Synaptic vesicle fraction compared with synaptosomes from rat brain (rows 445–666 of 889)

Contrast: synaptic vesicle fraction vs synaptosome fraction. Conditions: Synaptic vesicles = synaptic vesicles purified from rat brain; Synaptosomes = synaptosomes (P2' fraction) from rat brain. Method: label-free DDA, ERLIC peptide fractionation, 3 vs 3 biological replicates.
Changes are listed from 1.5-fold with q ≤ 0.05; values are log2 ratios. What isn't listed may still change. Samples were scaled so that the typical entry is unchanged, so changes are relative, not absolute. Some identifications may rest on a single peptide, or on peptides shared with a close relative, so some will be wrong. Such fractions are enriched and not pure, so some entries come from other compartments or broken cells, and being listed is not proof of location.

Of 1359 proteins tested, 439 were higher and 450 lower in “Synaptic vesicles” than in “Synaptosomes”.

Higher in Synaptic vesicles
  Myo15a – Protein Myo15a: +2.2, 3/3 agree, q=3e-05
  Vps45 – Vacuolar protein sorting-associated protein 45: +2.2, 3/3 agree, q=0.0002
  Rab9a – Ras-related protein Rab-9A: +2.2, 3/3 agree, q=0.0007
  LOC102551901 – Protein LOC102551901: +2.2, 3/3 agree, q=0.05
  Ttyh2 – Protein tweety homolog: +2.1, 2/2 agree, q=0.006
  Brca2 – Breast cancer type 2 susceptibility protein homolog: +2.1, 3/3 agree, q=0.004
  Cdip1 – Cell death-inducing p53-target protein 1: +2.1, 3/3 agree, q=0.003
  Rab2a – Ras-related protein Rab-2A: +2.1, 3/3 agree, q=8e-06
  Arhgap1 – Protein Arhgap1: +2.1, 3/3 agree, q=2e-05
  Farsa – Phenylalanine--tRNA ligase alpha subunit: +2.0, 2/2 agree, q=0.008
  Map2k7 – Dual specificity mitogen-activated protein kinase kinase 7: +2.0, 3/3 agree, q=0.005
  Clcn3 – H(+)/Cl(-) exchange transporter 3: +2.0, 3/3 agree, q=0.04
  Spry2 – Protein Spry2: +2.0, 2/2 agree, q=0.01
  Scn4b – Sodium channel regulatory subunit beta-4: +2.0, 2/2 agree, q=0.006
  Syn3 – Synapsin-3: +2.0, 3/3 agree, q=2e-05
  Cct4 – T-complex protein 1 subunit delta: +2.0, 3/3 agree, q=1e-05
  Snx5 – Sorting nexin-5: +2.0, 3/3 agree, q=0.0008
  Cxadr – Coxsackievirus and adenovirus receptor homolog: +2.0, 2/2 agree, q=0.002
  Cmpk2 – Protein Cmpk2: +2.0, 2/2 agree, q=8e-05
  Tfrc – Transferrin receptor protein 1: +2.0, 2/2 agree, q=0.01
  Hexb – Beta-hexosaminidase subunit beta: +1.9, 3/3 agree, q=0.01
  Alg2 – Asparagine-linked glycosylation 2 homolog (Yeast, alpha-1,3-mannosyltransferase), isoform CRA_a: +1.9, 3/3 agree, q=0.004
  Atp9a – Phospholipid-transporting ATPase: +1.9, 3/3 agree, q=0.0006
  Gmppa – Mannose-1-phosphate guanylyltransferase regulatory subunit alpha: +1.9, 3/3 agree, q=0.003
  Vps35l – VPS35 endosomal protein-sorting factor-like: +1.9, 3/3 agree, q=0.03
  Acly – ATP-citrate synthase: +1.9, 3/3 agree, q=3e-05
  Anxa4 – Annexin: +1.9, 3/3 agree, q=0.003
  Cd9 – CD9 antigen: +1.9, 3/3 agree, q=0.005
  Rpl35al5 – Large ribosomal subunit protein eL33: +1.9, 3/3 agree, q=0.0003
  Numb – Protein numb homolog: +1.9, 3/3 agree, q=0.0004
  Rps5 – 40S ribosomal protein S5: +1.9, 3/3 agree, q=0.008
  Dhrs7 – Protein Dhrs7: +1.8, 2/2 agree, q=0.01
  Eef1a2 – Elongation factor 1-alpha 2: +1.8, 3/3 agree, q=2e-05
  LOC100360413 – Elongation factor 1-alpha: +1.8, 3/3 agree, q=8e-06
  Cpne9 – Copine-9: +1.8, 3/3 agree, q=0.0003
  Tmem63b – Protein Tmem63b: +1.8, 2/2 agree, q=0.006
  Rogdi – Protein rogdi homolog: +1.8, 3/3 agree, q=0.0002
  LOC100360654 – Ribosomal protein L37: +1.8, 3/3 agree, q=0.006
  Agpat3 – 1-acylglycerol-3-phosphate O-acyltransferase 3 (Predicted), isoform CRA_b: +1.8, 3/3 agree, q=0.0003
  Rab11fip2 – Protein Rab11fip2: +1.8, 3/3 agree, q=0.004
  Bri3bp – Bri3 binding protein: +1.8, 3/3 agree, q=0.0008
  Pgap1 – GPI inositol-deacylase: +1.8, 3/3 agree, q=0.002
  Mtor – Serine/threonine-protein kinase mTOR: +1.8, 3/3 agree, q=0.002
  Stx3 – Syntaxin-3: +1.8, 2/2 agree, q=0.02
  Rpl26 – 60S ribosomal protein L26: +1.7, 3/3 agree, q=0.004
  Cc2d1a – Coiled-coil and C2 domain-containing protein 1A: +1.7, 3/3 agree, q=0.006
  Spire1 – Protein Spire1: +1.7, 2/2 agree, q=0.01
  Gprc5b – G protein-coupled receptor, family C, group 5, member B (Predicted), isoform CRA_a: +1.7, 2/2 agree, q=0.002
  Slc24a2 – Sodium/potassium/calcium exchanger 2: +1.7, 3/3 agree, q=0.0005
  Csnk1d – Casein kinase I isoform delta: +1.7, 3/3 agree, q=0.002
  Dmxl2 – Protein Dmxl2: +1.7, 3/3 agree, q=2e-05
  Vps33b – Vacuolar protein sorting-associated protein 33B: +1.7, 3/3 agree, q=0.0005
  Rell2 – RELT-like protein 2: +1.7, 3/3 agree, q=0.01
  LOC689899 – Protein LOC689899: +1.7, 3/3 agree, q=0.03
  Vipas39 – RCG20801, isoform CRA_c: +1.7, 3/3 agree, q=0.02
  Pcyox1 – Prenylcysteine oxidase 1: +1.7, 3/3 agree, q=0.0004
  Ap3s2 – Protein Ap3s2: +1.7, 3/3 agree, q=0.04
  Psmd8 – Protein Psmd8: +1.6, 3/3 agree, q=0.004
  Stx1a – Syntaxin-1A: +1.6, 3/3 agree, q=5e-05
  Anxa2 – Annexin A2: +1.6, 3/3 agree, q=0.02
  Mapk9 – Mitogen-activated protein kinase: +1.6, 3/3 agree, q=0.002
  Cpne7 – Copine-7: +1.6, 3/3 agree, q=0.0008
  Vps33a – Vacuolar protein sorting-associated protein 33A: +1.6, 3/3 agree, q=0.02
  Arpc3 – Actin-related protein 2/3 complex subunit 3: +1.6, 3/3 agree, q=2e-05
  RGD1311805 – Protein RGD1311805: +1.6, 3/3 agree, q=0.02
  Islr2 – Protein Islr2: +1.6, 2/2 agree, q=0.006
  Rpl24 – 60S ribosomal protein L24: +1.6, 2/2 agree, q=0.04
  Rap2b – Ras-related protein Rap-2b: +1.5, 3/3 agree, q=0.0004
  Rras2 – Protein Rras2: +1.5, 3/3 agree, q=0.0004
  Rpl3 – Large ribosomal subunit protein uL3: +1.5, 3/3 agree, q=0.0006
  Vamp4 – Protein Vamp4: +1.5, 3/3 agree, q=0.006
  Slc44a1 – CDW92 antigen, isoform CRA_a: +1.5, 2/2 agree, q=0.04
  Rhob – Rho-related GTP-binding protein RhoB: +1.5, 3/3 agree, q=0.0003
  Rps8 – Small ribosomal subunit protein eS8: +1.5, 3/3 agree, q=0.01
  Rala – Ras-related protein Ral-A: +1.5, 3/3 agree, q=0.002
  Lamp2 – Lysosome-associated membrane glycoprotein 2: +1.5, 3/3 agree, q=0.001
  Purb – Transcriptional regulator protein Pur-beta: +1.5, 3/3 agree, q=0.006
  Ankrd63 – Protein Ankrd63: +1.5, 3/3 agree, q=0.02
  Negr1 – Neuronal growth regulator 1: +1.5, 3/3 agree, q=8e-05
  Asap2 – Protein Asap2: +1.5, 3/3 agree, q=0.0007
  RGD1304704 – Protein RGD1304704: +1.5, 3/3 agree, q=0.04
  Stx1b – Syntaxin-1B: +1.5, 3/3 agree, q=2e-05
  Elmod1 – Protein Elmod1: +1.4, 3/3 agree, q=0.0001
  Gsk3b – Glycogen synthase kinase 3 beta, isoform CRA_b: +1.4, 3/3 agree, q=0.02
  Dpp10 – Inactive dipeptidyl peptidase 10: +1.4, 3/3 agree, q=0.0003
  Snx6 – Protein Snx6: +1.4, 3/3 agree, q=0.002
  Cd59 – CD59 glycoprotein: +1.4, 3/3 agree, q=0.0006
  Kras – GTPase KRas: +1.4, 3/3 agree, q=0.006
  Syt11 – Synaptotagmin-11: +1.4, 3/3 agree, q=0.05
  Traf3 – Protein Traf3: +1.4, 3/3 agree, q=0.002
  Rac1 – Ras-related C3 botulinum toxin substrate 1: +1.4, 3/3 agree, q=0.0004
  Ppm1h – Protein phosphatase 1H: +1.4, 3/3 agree, q=0.01
  Ryr2 – Ryanodine receptor 2: +1.4, 3/3 agree, q=0.001
  Mark3 – MAP/microtubule affinity-regulating kinase 3: +1.4, 3/3 agree, q=0.003
  Rap2a – Protein Rap2a: +1.4, 3/3 agree, q=0.0001
  Tecr – Very-long-chain enoyl-CoA reductase: +1.4, 3/3 agree, q=0.001
  Lamp1 – Lysosome-associated membrane glycoprotein 1: +1.4, 3/3 agree, q=0.001
  Impdh2 – Inosine-5'-monophosphate dehydrogenase 2: +1.4, 3/3 agree, q=0.03
  Scyl2 – Protein Scyl2: +1.4, 3/3 agree, q=0.01
  Mlst8 – G protein beta subunit-like, isoform CRA_a: +1.4, 3/3 agree, q=0.006
  Wfs1 – Protein Wfs1: +1.4, 3/3 agree, q=0.003
  Cpne5 – Copine 5 protein: +1.3, 3/3 agree, q=0.009
  Mfge8 – Lactadherin: +1.3, 3/3 agree, q=0.02
  Grm8 – Metabotropic glutamate receptor 8: +1.3, 2/2 agree, q=0.01
  Opcml – Opioid-binding protein/cell adhesion molecule: +1.3, 3/3 agree, q=0.0007
  Ap3s1 – Adaptor-related protein complex 3, sigma 1 subunit (Predicted), isoform CRA_a: +1.3, 2/2 agree, q=0.004
  Baiap3 – Protein Baiap3: +1.3, 3/3 agree, q=0.04
  Mark2 – Serine/threonine-protein kinase MARK2: +1.3, 3/3 agree, q=0.002
  Arhgap26 – Protein Arhgap26: +1.3, 3/3 agree, q=0.002
  Rpl6-ps1 – 60S ribosomal protein L6: +1.3, 3/3 agree, q=0.0006
  Ntm – Neurotrimin: +1.3, 3/3 agree, q=0.005

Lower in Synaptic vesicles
  Tfg – Protein Tfg: -2.4, 2/2 agree, q=0.001
  Cldn11 – Claudin-11: -2.3, 3/3 agree, q=9e-05
  Cyb5r3 – NADH-cytochrome b5 reductase 3: -2.3, 2/2 agree, q=0.001
  Ahcyl1 – S-adenosylhomocysteine hydrolase-like protein 1: -2.3, 3/3 agree, q=5e-06
  Epb41l1 – Band 4.1-like protein 1: -2.3, 3/3 agree, q=2e-05
  Septin3 – Neuronal-specific septin-3: -2.3, 3/3 agree, q=0.0007
  A0A0G2K613 – Uncharacterized protein: -2.3, 3/3 agree, q=0.006
  Icam5 – Protein Icam5: -2.3, 3/3 agree, q=0.0002
  Ctsd – Cathepsin D: -2.3, 2/2 agree, q=0.004
  Scg2 – Secretogranin-2: -2.3, 2/2 agree, q=0.002
  Ugp2 – Protein Ugp2: -2.2, 3/3 agree, q=0.001
  Lancl2 – LanC lantibiotic synthetase component C-like 2 (Bacterial): -2.2, 3/3 agree, q=0.005
  Ywhag – 14-3-3 protein gamma: -2.2, 3/3 agree, q=6e-05
  Jup – Junction plakoglobin: -2.2, 3/3 agree, q=0.009
  Pclo – Protein piccolo: -2.2, 3/3 agree, q=0.008
  Irgq – Protein Irgq: -2.2, 2/2 agree, q=0.004
  Ywhah – 14-3-3 protein eta: -2.2, 3/3 agree, q=7e-05
  Tcp1 – T-complex protein 1 subunit alpha: -2.2, 3/3 agree, q=0.0001
  Septin6 – Protein Sept6: -2.2, 3/3 agree, q=2e-05
  Echs1 – Enoyl-CoA hydratase, mitochondrial: -2.1, 3/3 agree, q=1e-05
  Septin5 – Platelet glycoprotein Ib beta chain: -2.1, 3/3 agree, q=1e-05
  Nucb1 – Nucleobindin-1: -2.1, 3/3 agree, q=0.0001
  Diras1 – Protein Diras1: -2.1, 2/2 agree, q=0.02
  Camk2g – Calcium/calmodulin-dependent protein kinase type II subunit gamma: -2.1, 3/3 agree, q=0.0002
  Pdcd6 – Programmed cell death protein 6: -2.1, 2/2 agree, q=0.002
  Capzb – F-actin-capping protein subunit beta: -2.1, 3/3 agree, q=0.0003
  Adam22 – Protein Adam22: -2.1, 3/3 agree, q=0.0009
  Ca4 – Carbonic anhydrase 4: -2.1, 3/3 agree, q=0.008
  Gnb5 – Guanine nucleotide-binding protein subunit beta-5: -2.1, 3/3 agree, q=3e-05
  Cttnbp2 – Cortactin-binding protein 2: -2.0, 3/3 agree, q=0.03
  Ctnnd2 – Catenin delta-2: -2.0, 3/3 agree, q=0.0004
  Lactb – Lactamase, beta (Predicted): -2.0, 2/2 agree, q=0.05
  Sccpdh – Saccharopine dehydrogenase-like oxidoreductase: -2.0, 3/3 agree, q=0.03
  Farp1 – FERM, ARHGEF and pleckstrin domain-containing protein 1: -2.0, 3/3 agree, q=0.0004
  Bin1 – Myc box-dependent-interacting protein 1: -2.0, 3/3 agree, q=0.0001
  Cplx1 – Complexin-1: -2.0, 2/2 agree, q=0.006
  Epb41l3 – Erythrocyte protein band 4.1-like 3, isoform CRA_e: -2.0, 3/3 agree, q=0.0003
  Septin11 – Septin-11: -2.0, 3/3 agree, q=0.0002
  Dync1i2 – Cytoplasmic dynein 1 intermediate chain 2: -2.0, 2/2 agree, q=0.02
  Ptprz1 – Receptor-type tyrosine-protein phosphatase zeta: -2.0, 2/2 agree, q=0.03
  Gng7 – Guanine nucleotide-binding protein G(I)/G(S)/G(O) subunit gamma-7: -2.0, 3/3 agree, q=0.0002
  Adgrl3 – Adhesion G protein-coupled receptor L3: -2.0, 3/3 agree, q=0.0006
  Rpn1 – Dolichyl-diphosphooligosaccharide--protein glycosyltransferase subunit 1: -2.0, 2/2 agree, q=0.001
  Gria1 – Glutamate receptor 1: -2.0, 3/3 agree, q=0.0001
  Cck – Cholecystokinin: -2.0, 3/3 agree, q=0.001
  Ahcy – Adenosylhomocysteinase: -1.9, 3/3 agree, q=0.0005
  Rps11 – Small ribosomal subunit protein uS17: -1.9, 3/3 agree, q=0.01
  Ap3m1 – AP-3 complex subunit mu-1: -1.9, 3/3 agree, q=0.01
  Grm1 – Glutamate receptor, metabotropic 1, isoform CRA_b: -1.9, 2/2 agree, q=0.001
  Mink1 – Misshapen-like kinase 1: -1.9, 3/3 agree, q=0.01
  Slc44a2 – Choline transporter-like protein 2: -1.9, 2/2 agree, q=0.002
  Bsg – Basigin: -1.9, 3/3 agree, q=0.0002
  Wdr48 – Protein Wdr48: -1.9, 2/2 agree, q=0.01
  Map7d2 – MAP7 domain-containing protein 2: -1.9, 3/3 agree, q=0.0009
  Grm5 – Metabotropic glutamate receptor 5: -1.9, 2/2 agree, q=0.001
  Ccdc22 – Coiled-coil domain-containing protein 22: -1.9, 3/3 agree, q=0.003
  Picalm – Phosphatidylinositol-binding clathrin assembly protein: -1.9, 3/3 agree, q=0.0003
  Iqsec2 – Protein Iqsec2: -1.9, 3/3 agree, q=6e-05
  Tmx1 – Protein Tmx1: -1.9, 3/3 agree, q=0.003
  Acsbg1 – Long-chain-fatty-acid--CoA ligase ACSBG1: -1.9, 2/2 agree, q=0.001
  Inpp4a – Type I inositol 3,4-bisphosphate 4-phosphatase: -1.8, 2/2 agree, q=0.02
  Rhoa – Transforming protein RhoA: -1.8, 3/3 agree, q=0.001
  Slc3a2 – 4F2 cell-surface antigen heavy chain: -1.8, 3/3 agree, q=0.01
  Kif2a – Kinesin-like protein: -1.8, 3/3 agree, q=0.008
  Msn – Moesin: -1.8, 3/3 agree, q=0.004
  Ina – Alpha-internexin: -1.8, 3/3 agree, q=0.003
  Arf3 – ADP-ribosylation factor 3: -1.8, 3/3 agree, q=5e-05
  Fxyd7 – FXYD domain-containing ion transport regulator 7: -1.8, 3/3 agree, q=0.0002
  Ppp1cb – Serine/threonine-protein phosphatase PP1-beta catalytic subunit: -1.8, 3/3 agree, q=0.0002
  Adcy9 – Adenylate cyclase 9 (Predicted), isoform CRA_b: -1.8, 2/2 agree, q=0.005
  Stk39 – STE20/SPS1-related proline-alanine-rich protein kinase: -1.8, 3/3 agree, q=0.002
  Spock2 – Protein Spock2: -1.8, 3/3 agree, q=0.006
  Prkacb – cAMP-dependent protein kinase catalytic subunit beta: -1.8, 3/3 agree, q=0.007
  Idh2 – Isocitrate dehydrogenase [NADP], mitochondrial: -1.8, 3/3 agree, q=0.0001
  Ddah1 – N(G),N(G)-dimethylarginine dimethylaminohydrolase 1: -1.8, 2/2 agree, q=0.0004
  Prkaca – Protein kinase, cAMP-dependent, catalytic, alpha: -1.8, 3/3 agree, q=0.0002
  Mog – Myelin-oligodendrocyte glycoprotein: -1.8, 2/2 agree, q=0.0004
  Slc1a4 – Neutral amino acid transporter ASCT1: -1.8, 3/3 agree, q=0.0002
  Hba-a2 – Protein Hba-a2: -1.8, 3/3 agree, q=1e-05
  Hba1 – Hemoglobin subunit alpha-1/2: -1.8, 3/3 agree, q=9e-06
  Myh14 – Protein Myh14: -1.8, 2/2 agree, q=0.01
  P11517 – Hemoglobin subunit beta-2: -1.8, 3/3 agree, q=0.03
  Map1b – Microtubule-associated protein 1B: -1.7, 3/3 agree, q=0.0003
  Atp2b3 – Calcium-transporting ATPase: -1.7, 3/3 agree, q=0.002
  Kit – Protein Kit: -1.7, 3/3 agree, q=0.05
  Gpr158 – Metabotropic glycine receptor: -1.7, 3/3 agree, q=7e-05
  Hspa5 – Endoplasmic reticulum chaperone BiP: -1.7, 3/3 agree, q=0.0002
  Rdx – Protein Rdx: -1.7, 3/3 agree, q=0.01
  Ppp1ca – Serine/threonine-protein phosphatase PP1-alpha catalytic subunit: -1.7, 3/3 agree, q=0.003
  Gabbr2 – Gamma-aminobutyric acid type B receptor subunit 2: -1.7, 2/2 agree, q=0.001
  Psd3 – Protein Psd3: -1.7, 3/3 agree, q=0.0002
  Plxna3 – Plexin-A3: -1.7, 3/3 agree, q=0.02
  Rgs6 – Regulator of G-protein-signaling 6: -1.7, 2/2 agree, q=0.002
  Srcin1 – SRC kinase signaling inhibitor 1: -1.7, 3/3 agree, q=0.0002
  Lrrc4b – Leucine-rich repeat-containing protein 4B: -1.7, 2/2 agree, q=0.005
  Arf5 – ADP-ribosylation factor 5: -1.7, 2/2 agree, q=0.0004
  Pde2a – Phosphodiesterase: -1.7, 3/3 agree, q=0.002
  Ca2 – Carbonic anhydrase 2: -1.6, 3/3 agree, q=0.003
  Pip5k1c – Phosphatidylinositol 4-phosphate 5-kinase type-1 gamma: -1.6, 3/3 agree, q=0.005
  Gnaq – Guanine nucleotide binding protein, alpha q polypeptide, isoform CRA_a: -1.6, 3/3 agree, q=4e-05
  Inpp5a – Inositol polyphosphate-5-phosphatase A: -1.6, 3/3 agree, q=0.008
  Atp2b2 – Plasma membrane calcium-transporting ATPase 2: -1.6, 3/3 agree, q=3e-05
  Ehd3 – EH domain-containing protein 3: -1.6, 3/3 agree, q=0.002
  Camk2b – Calcium/calmodulin-dependent protein kinase II, beta, isoform CRA_a: -1.6, 3/3 agree, q=0.0004
  Arf4 – ADP-ribosylation factor 4: -1.6, 2/2 agree, q=0.0004
  Napg – Protein Napg: -1.6, 3/3 agree, q=0.0003
  Lypla2 – Acyl-protein thioesterase 2: -1.6, 2/2 agree, q=0.002
  Epn2 – Epsin-2: -1.6, 3/3 agree, q=0.006
  Scarb2 – Lysosome membrane protein 2: -1.6, 3/3 agree, q=0.002
  Ttc7b – Protein Ttc7b: -1.6, 2/2 agree, q=0.005
  Dlst – Dihydrolipoamide S-succinyltransferase (E2 component of 2-oxo-glutarate complex), isoform CRA_a: -1.6, 3/3 agree, q=0.003